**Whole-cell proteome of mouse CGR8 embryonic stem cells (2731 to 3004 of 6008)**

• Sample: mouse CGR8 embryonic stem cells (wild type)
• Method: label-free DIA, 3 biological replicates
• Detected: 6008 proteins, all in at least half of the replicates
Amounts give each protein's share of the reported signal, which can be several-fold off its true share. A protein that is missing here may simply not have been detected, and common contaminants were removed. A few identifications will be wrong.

2731. Llgl1 – Lethal(2) giant larvae protein homolog 1	46 ppm
2732. Rala – Ras-related protein Ral-A	46 ppm
2733. Vps26a – Vacuolar protein sorting-associated protein 26A	46 ppm
2734. Nmral1 – NmrA-like family domain-containing protein 1	46 ppm
2735. Cnot2 – CCR4-NOT transcription complex subunit 2	46 ppm
2736. Atp6v0a1 – V-type proton ATPase 116 kDa subunit a 1	46 ppm
2737. Rps6ka5 – Ribosomal protein S6 kinase alpha-5	46 ppm
2738. Coil – Coilin	46 ppm
2739. Ercc6l – DNA excision repair protein ERCC-6-like	46 ppm
2740. Arfgap1 – ADP-ribosylation factor GTPase-activating protein 1	46 ppm
2741. Ngdn – Neuroguidin	46 ppm
2742. Hltf – Helicase-like transcription factor	46 ppm
2743. Sugp1 – SURP and G-patch domain-containing protein 1	46 ppm
2744. Golga2 – Golgin subfamily A member 2	46 ppm
2745. Vps4a – Vacuolar protein sorting-associated protein 4A	45 ppm
2746. Esyt1 – Extended synaptotagmin-1	45 ppm
2747. Lsm14b – Protein LSM14 homolog B	45 ppm
2748. Rnf25 – E3 ubiquitin-protein ligase RNF25	45 ppm
2749. Morf4l2 – Mortality factor 4-like protein 2	45 ppm
2750. Osbpl9 – Oxysterol-binding protein-related protein 9	45 ppm
2751. Dhrs1 – Dehydrogenase/reductase SDR family member 1	45 ppm
2752. Ttn – Titin	45 ppm
2753. Mrps23 – Small ribosomal subunit protein mS23	45 ppm
2754. Tbc1d10a – TBC1 domain family member 10A	45 ppm
2755. Ppfibp2 – Liprin-beta-2	45 ppm
2756. Erich1 – Glutamate-rich 1	45 ppm
2757. Cox7a2l – Cytochrome c oxidase subunit 7A2-like, mitochondrial	45 ppm
2758. Zwint – Outer kinetochore KNL1 complex subunit ZWINT	45 ppm
2759. Uck2 – Uridine-cytidine kinase 2	45 ppm
2760. Dpysl2 – Dihydropyrimidinase-related protein 2	45 ppm
2761. Gtf3c2 – General transcription factor 3C polypeptide 2	45 ppm
2762. Coa7 – Cytochrome c oxidase assembly factor 7	45 ppm
2763. Cog1 – Conserved oligomeric Golgi complex subunit 1	45 ppm
2764. Pih1d1 – PIH1 domain-containing protein 1	45 ppm
2765. Grb7 – Growth factor receptor-bound protein 7	45 ppm
2766. Pms1 – PMS1 homolog 1, mismatch repair system component	45 ppm
2767. Cdk7 – Cyclin-dependent kinase 7	45 ppm
2768. Camk2b/Camk2g – Calcium/calmodulin-dependent protein kinase type II subunit beta	45 ppm
2769. Washc3 – WASH complex subunit 3	45 ppm
2770. Gatad1 – GATA zinc finger domain-containing protein 1	45 ppm
2771. Map1a – Microtubule-associated protein 1A	45 ppm
2772. Tma16 – Translation machinery-associated protein 16	45 ppm
2773. Q8R3Y5 – Uncharacterized protein C19orf47 homolog	45 ppm
2774. Cyfip2/Cyfip1 – Cytoplasmic FMR1-interacting protein 2	45 ppm
2775. Haus8 – HAUS augmin-like complex subunit 8	45 ppm
2776. Atf1 – Cyclic AMP-dependent transcription factor ATF-1	45 ppm
2777. Srek1 – Splicing regulatory glutamine/lysine-rich protein 1	45 ppm
2778. Thyn1 – Thymocyte nuclear protein 1	45 ppm
2779. Suds3 – Sin3 histone deacetylase corepressor complex component SDS3	45 ppm
2780. Ppp2r5c – Serine/threonine-protein phosphatase 2A 56 kDa regulatory subunit gamma isoform	45 ppm
2781. Cisd3 – CDGSH iron-sulfur domain-containing protein 3, mitochondrial	45 ppm
2782. Znf330 – Zinc finger protein 330	45 ppm
2783. Vta1 – Vacuolar protein sorting-associated protein VTA1 homolog	45 ppm
2784. Rcn2 – Reticulocalbin-2	45 ppm
2785. Ttk – Dual specificity protein kinase TTK	45 ppm
2786. Nhsl3 – NHS-like protein 3	44 ppm
2787. Rnf20 – E3 ubiquitin-protein ligase BRE1A	44 ppm
2788. Hacd2 – Very-long-chain (3R)-3-hydroxyacyl-CoA dehydratase 2	44 ppm
2789. Dcxr – L-xylulose reductase	44 ppm
2790. Armc8 – Armadillo repeat-containing protein 8	44 ppm
2791. Ulk1 – Serine/threonine-protein kinase ULK1	44 ppm
2792. Glrx5 – Glutaredoxin-related protein 5, mitochondrial	44 ppm
2793. Spice1 – Spindle and centriole-associated protein 1	44 ppm
2794. Sde2 – Splicing regulator SDE2	44 ppm
2795. Fpgs – Folylpolyglutamate synthase, mitochondrial	44 ppm
2796. Cubn – Cubilin	44 ppm
2797. Dock6 – Dedicator of cytokinesis protein 6	44 ppm
2798. Def6 – Differentially expressed in FDCP 6	44 ppm
2799. Slc44a1 – Choline transporter-like protein 1	44 ppm
2800. Dnmt3b – DNA (cytosine-5)-methyltransferase 3B	44 ppm
2801. Ap3b1 – AP-3 complex subunit beta-1	44 ppm
2802. Sec62 – Translocation protein SEC62	44 ppm
2803. Pdk3 – [Pyruvate dehydrogenase (acetyl-transferring)] kinase isozyme 3, mitochondrial	44 ppm
2804. Atad2 – ATPase family AAA domain-containing protein 2	44 ppm
2805. Mtpap – Poly(A) RNA polymerase, mitochondrial	44 ppm
2806. Atl2 – Atlastin-2	44 ppm
2807. Pgm1 – Phosphoglucomutase-1	44 ppm
2808. Hnrnph3 – Heterogeneous nuclear ribonucleoprotein H3	44 ppm
2809. Cpt2 – Carnitine O-palmitoyltransferase 2, mitochondrial	44 ppm
2810. Smc5 – Structural maintenance of chromosomes protein 5	44 ppm
2811. Sars2 – Serine--tRNA ligase, mitochondrial	44 ppm
2812. Gpatch1 – G patch domain-containing protein 1	44 ppm
2813. Hykk – Hydroxylysine kinase	44 ppm
2814. Ppil4 – Peptidyl-prolyl cis-trans isomerase-like 4	44 ppm
2815. Esco2 – N-acetyltransferase ESCO2	44 ppm
2816. Mrps16 – Small ribosomal subunit protein bS16m	44 ppm
2817. Col18a1 – Collagen alpha-1(XVIII) chain	44 ppm
2818. Atp6v1d – V-type proton ATPase subunit D	44 ppm
2819. Snx6 – Sorting nexin-6	44 ppm
2820. Vcpip1 – Deubiquitinating protein VCPIP1	44 ppm
2821. Cyfip1 – Cytoplasmic FMR1-interacting protein 1	44 ppm
2822. Cnot10 – CCR4-NOT transcription complex subunit 10	44 ppm
2823. Otud6b – Deubiquitinase OTUD6B	44 ppm
2824. Tmx1 – Thioredoxin-related transmembrane protein 1	44 ppm
2825. Eppk1 – Epiplakin	44 ppm
2826. Nelfcd – Negative elongation factor D	44 ppm
2827. Exoc7 – Exocyst complex component 7	44 ppm
2828. Cd2bp2 – CD2 antigen cytoplasmic tail-binding protein 2	44 ppm
2829. Kdm1b – Lysine-specific histone demethylase 1B	44 ppm
2830. Tox4 – TOX high mobility group box family member 4	44 ppm
2831. Tlk2 – Serine/threonine-protein kinase tousled-like 2	44 ppm
2832. Fam221a – Protein FAM221A	44 ppm
2833. Ube2g1 – Ubiquitin-conjugating enzyme E2 G1	44 ppm
2834. Txlng – Gamma-taxilin	44 ppm
2835. Zyx – Zyxin	44 ppm
2836. Tacc1 – Transforming acidic coiled-coil-containing protein 1	44 ppm
2837. Cactin – Splicing factor Cactin	44 ppm
2838. S100a11 – Protein S100-A11	44 ppm
2839. Q91V76 – Ester hydrolase C11orf54 homolog	44 ppm
2840. Camsap1 – Calmodulin-regulated spectrin-associated protein 1	44 ppm
2841. Golm1 – Golgi membrane protein 1	44 ppm
2842. Mtcl1 – Microtubule cross-linking factor 1	44 ppm
2843. Phf23 – PHD finger protein 23	43 ppm
2844. Htra2 – Serine protease HTRA2, mitochondrial	43 ppm
2845. Rb1cc1 – RB1-inducible coiled-coil protein 1	43 ppm
2846. Carhsp1 – Calcium-regulated heat stable protein 1	43 ppm
2847. Mettl3 – N(6)-adenosine-methyltransferase catalytic subunit METTL3	43 ppm
2848. Tmem263 – Transmembrane protein 263	43 ppm
2849. Fto – Alpha-ketoglutarate-dependent dioxygenase FTO	43 ppm
2850. Mme – Neprilysin	43 ppm
2851. Tom1 – Target of Myb1 membrane trafficking protein	43 ppm
2852. Znf48 – Zinc finger protein 48	43 ppm
2853. Aar2 – Protein AAR2 homolog	43 ppm
2854. Cert1 – Ceramide transfer protein	43 ppm
2855. Ctdspl2 – CTD small phosphatase-like protein 2	43 ppm
2856. Pmm1 – Phosphomannomutase 1	43 ppm
2857. Synj1 – Synaptojanin-1	43 ppm
2858. Fxn – Frataxin, mitochondrial	43 ppm
2859. Ndufb3 – NADH dehydrogenase [ubiquinone] 1 beta subcomplex subunit 3	43 ppm
2860. Rhot1 – Mitochondrial Rho GTPase 1	43 ppm
2861. Nme7 – Nucleoside diphosphate kinase homolog 7	43 ppm
2862. Mtarc2 – Mitochondrial amidoxime reducing component 2	43 ppm
2863. Parg – Poly(ADP-ribose) glycohydrolase	43 ppm
2864. Pigs – GPI-anchor transamidase component PIGS	43 ppm
2865. Bcam – Basal cell adhesion molecule	43 ppm
2866. Vps35l – VPS35 endosomal protein-sorting factor-like	43 ppm
2867. Fbxo2 – F-box only protein 2	43 ppm
2868. Plcg1 – 1-phosphatidylinositol 4,5-bisphosphate phosphodiesterase gamma-1	43 ppm
2869. Rpp25 – Ribonuclease P protein subunit p25	43 ppm
2870. Tubgcp2 – Gamma-tubulin complex component 2	43 ppm
2871. Ermp1 – Endoplasmic reticulum metallopeptidase 1	43 ppm
2872. Sec24b – Sec24-related gene family, member B (S. cerevisiae)	43 ppm
2873. Mrpl13 – Large ribosomal subunit protein uL13m	43 ppm
2874. Mrps18b – Small ribosomal subunit protein mS40	43 ppm
2875. Hsd17b8 – (3R)-3-hydroxyacyl-CoA dehydrogenase	43 ppm
2876. Asrgl1 – Isoaspartyl peptidase/L-asparaginase	43 ppm
2877. Gcc2 – GRIP and coiled-coil domain-containing protein 2	43 ppm
2878. Cdc40 – Pre-mRNA-processing factor 17	43 ppm
2879. Ppfia1 – Ppfia1 protein	43 ppm
2880. Nsun5 – 28S rRNA (cytosine-C(5))-methyltransferase	43 ppm
2881. Iscu – Iron-sulfur cluster assembly enzyme ISCU	43 ppm
2882. Gm17067 – Predicted gene 17067	43 ppm
2883. Lman2 – Vesicular integral-membrane protein VIP36	43 ppm
2884. Ate1 – Arginyl-tRNA--protein transferase 1	43 ppm
2885. Lamb2 – Laminin subunit beta-2	43 ppm
2886. Rad51ap1 – RAD51-associated protein 1	43 ppm
2887. Pop4 – Ribonuclease P protein subunit p29	43 ppm
2888. Nol11 – Nucleolar protein 11	43 ppm
2889. Yipf5 – Protein YIPF5	43 ppm
2890. Csnk1a1 – Casein kinase I isoform alpha	43 ppm
2891. Gm18336 – Predicted gene, 18336	43 ppm
2892. Dhx33 – ATP-dependent RNA helicase DHX33	43 ppm
2893. Nsmce3 – Non-structural maintenance of chromosomes element 3 homolog	43 ppm
2894. Gtf3c4 – General transcription factor 3C polypeptide 4	43 ppm
2895. Scaf1 – Splicing factor, arginine/serine-rich 19	43 ppm
2896. Abcc4 – ATP-binding cassette sub-family C member 4	43 ppm
2897. Naa11/Naa10 – N-alpha-acetyltransferase 11	43 ppm
2898. Tmem43 – Transmembrane protein 43	43 ppm
2899. Tbcc – Tubulin-specific chaperone C	43 ppm
2900. Acadsb – Short/branched chain specific acyl-CoA dehydrogenase, mitochondrial	42 ppm
2901. Chaf1a – Chromatin assembly factor 1 subunit A	42 ppm
2902. Myh14 – Myosin-14	42 ppm
2903. Rabgef1 – Rab5 GDP/GTP exchange factor	42 ppm
2904. Chmp3 – Charged multivesicular body protein 3	42 ppm
2905. Tmem160 – Transmembrane protein 160	42 ppm
2906. Dennd4c – DENN domain-containing protein 4C	42 ppm
2907. Cstf1 – Cleavage stimulation factor subunit 1	42 ppm
2908. Arid4a – AT-rich interactive domain-containing protein 4A	42 ppm
2909. Uap1 – UDP-N-acetylhexosamine pyrophosphorylase	42 ppm
2910. Gins3 – DNA replication complex GINS protein PSF3	42 ppm
2911. Rars2 – Probable arginine--tRNA ligase, mitochondrial	42 ppm
2912. Mzt2 – Mitotic-spindle organizing protein 2	42 ppm
2913. Rbpms – RNA-binding protein with multiple splicing	42 ppm
2914. Dmap1 – DNA methyltransferase 1-associated protein 1	42 ppm
2915. Peg10 – Retrotransposon-derived protein PEG10	42 ppm
2916. Dapk3 – Death-associated protein kinase 3	42 ppm
2917. Pex14 – Peroxisomal membrane protein PEX14	42 ppm
2918. Ccdc137 – Coiled-coil domain-containing protein 137	42 ppm
2919. Nisch – Nischarin	42 ppm
2920. Spns1 – Protein spinster homolog 1	42 ppm
2921. Mprip – Myosin phosphatase Rho-interacting protein	42 ppm
2922. Q5XFZ0 – UPF0711 protein C18orf21 homolog	42 ppm
2923. Nif3l1 – NIF3-like protein 1	42 ppm
2924. Gfer – FAD-linked sulfhydryl oxidase ALR	42 ppm
2925. Pld3 – 5'-3' exonuclease PLD3	42 ppm
2926. Pla2g15 – Lysosomal phospholipase A and acyltransferase	42 ppm
2927. Klf4 – Krueppel-like factor 4	42 ppm
2928. Phip – PH-interacting protein	42 ppm
2929. Ndufs8 – NADH dehydrogenase [ubiquinone] iron-sulfur protein 8, mitochondrial	42 ppm
2930. Rab10 – Ras-related protein Rab-10	42 ppm
2931. Mgme1 – Mitochondrial genome maintenance exonuclease 1	42 ppm
2932. Itsn1 – Intersectin-1	42 ppm
2933. Sec16a – Protein transport protein Sec16A	42 ppm
2934. Nrf1 – Nuclear respiratory factor 1	42 ppm
2935. Apool – MICOS complex subunit Mic27	42 ppm
2936. Znf511 – Zinc finger protein 511	42 ppm
2937. Pdcd6 – Programmed cell death protein 6	42 ppm
2938. Ints1 – Integrator complex subunit 1	42 ppm
2939. Plod2 – Procollagen-lysine,2-oxoglutarate 5-dioxygenase 2	42 ppm
2940. Nhlrc2 – NHL repeat-containing protein 2	42 ppm
2941. Ints8 – Integrator complex subunit 8	42 ppm
2942. Isca2 – Iron-sulfur cluster assembly 2 homolog, mitochondrial	42 ppm
2943. Gmfg – Glia maturation factor gamma	42 ppm
2944. Mphosph6 – M-phase phosphoprotein 6	42 ppm
2945. Gdf3 – Growth/differentiation factor 3	42 ppm
2946. Myo5a – Unconventional myosin-Va	42 ppm
2947. Rbm33 – RNA-binding protein 33	42 ppm
2948. Dhrs4 – Dehydrogenase/reductase SDR family member 4	42 ppm
2949. Capn1 – Calpain-1 catalytic subunit	41 ppm
2950. QNG1 – Queuosine 5'-phosphate N-glycosylase/hydrolase	41 ppm
2951. Stx7 – Syntaxin-7	41 ppm
2952. Dpm1 – Dolichol-phosphate mannosyltransferase subunit 1	41 ppm
2953. Naprt – Nicotinate phosphoribosyltransferase	41 ppm
2954. Sfswap – Splicing factor, suppressor of white-apricot homolog	41 ppm
2955. Mbp – Myelin basic protein	41 ppm
2956. Tmem41b – Transmembrane protein 41B	41 ppm
2957. Carm1 – Histone-arginine methyltransferase CARM1	41 ppm
2958. Arih2 – E3 ubiquitin-protein ligase ARIH2	41 ppm
2959. Ddx31 – ATP-dependent DNA helicase DDX31	41 ppm
2960. Rpap2 – Putative RNA polymerase II subunit B1 CTD phosphatase Rpap2	41 ppm
2961. Cpsf1 – Cleavage and polyadenylation specificity factor subunit 1	41 ppm
2962. Ltv1 – Protein LTV1 homolog	41 ppm
2963. Kat8 – Histone acetyltransferase KAT8	41 ppm
2964. Rsf1 – Remodeling and spacing factor 1	41 ppm
2965. Bles03 – UPF0696 protein C11orf68 homolog	41 ppm
2966. Pip4k2c – Phosphatidylinositol 5-phosphate 4-kinase type-2 gamma	41 ppm
2967. Ecpas – Proteasome adapter and scaffold protein ECM29	41 ppm
2968. Nit1 – Deaminated glutathione amidase	41 ppm
2969. Utp25 – U3 small nucleolar RNA-associated protein 25 homolog	41 ppm
2970. Dhcr7 – 7-dehydrocholesterol reductase	41 ppm
2971. Fndc3a – Fibronectin type-III domain-containing protein 3A	41 ppm
2972. Epha2 – Ephrin type-A receptor 2	41 ppm
2973. Rrp8 – Ribosomal RNA-processing protein 8	41 ppm
2974. Wdr74 – WD repeat-containing protein 74	41 ppm
2975. Ppa2 – Inorganic pyrophosphatase 2, mitochondrial	41 ppm
2976. Srbd1 – S1 RNA-binding domain-containing protein 1	41 ppm
2977. Uqcrh – Cytochrome b-c1 complex subunit 6, mitochondrial	41 ppm
2978. Mavs – Mitochondrial antiviral-signaling protein	41 ppm
2979. Mrps26 – Small ribosomal subunit protein mS26	41 ppm
2980. Mcu – Calcium uniporter protein, mitochondrial	41 ppm
2981. Cc2d1a – Coiled-coil and C2 domain-containing protein 1A	41 ppm
2982. Qrich1 – Transcriptional regulator QRICH1	41 ppm
2983. Mrpl37 – Large ribosomal subunit protein mL37	41 ppm
2984. Rock2 – Rho-associated protein kinase 2	41 ppm
2985. Bclaf3 – BCLAF1 and THRAP3 family member 3	41 ppm
2986. Bptf – Bromodomain PHD finger transcription factor	41 ppm
2987. Txndc9 – Thioredoxin domain-containing protein 9	41 ppm
2988. Gfpt2 – Glutamine--fructose-6-phosphate aminotransferase [isomerizing] 2	41 ppm
2989. Tasor – Protein TASOR	41 ppm
2990. Map2k4 – Dual specificity mitogen-activated protein kinase kinase 4	41 ppm
2991. M1ap – Meiosis 1 arrest protein	41 ppm
2992. Gpkow – G-patch domain and KOW motifs-containing protein	41 ppm
2993. Sms – Spermine synthase	41 ppm
2994. Fkbp9 – Peptidyl-prolyl cis-trans isomerase FKBP9	41 ppm
2995. Rpp25l – Ribonuclease P protein subunit p25-like protein	41 ppm
2996. Rap2c – Ras-related protein Rap-2c	41 ppm
2997. Daxx – Death domain-associated protein 6	41 ppm
2998. Washc1 – WASH complex subunit 1	41 ppm
2999. Zcchc10 – Zinc finger CCHC domain-containing protein 10	40 ppm
3000. Mcts1 – Malignant T-cell-amplified sequence 1	40 ppm
3001. Tmx3 – Protein disulfide-isomerase TMX3	40 ppm
3002. Rexo4 – RNA exonuclease 4	40 ppm
3003. Hip1r – Huntingtin-interacting protein 1-related protein	40 ppm
3004. Atp6ap1 – V-type proton ATPase subunit S1	40 ppm